## RPL34A (Large ribosomal subunit protein eL34A), Saccharomyces cerevisiae [P87262]

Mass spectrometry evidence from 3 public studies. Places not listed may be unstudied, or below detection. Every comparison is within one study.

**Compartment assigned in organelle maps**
ribosome [yeast cells]

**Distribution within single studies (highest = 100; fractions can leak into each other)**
fractions of cultured cells: 100 kDa filter retentate 100

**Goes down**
clarified lysate of Saccharomyces cerevisiae BY4742 cells from log-phase culture; desiccated and rehydrated soluble fraction vs total lysate: 2.9x (n=3)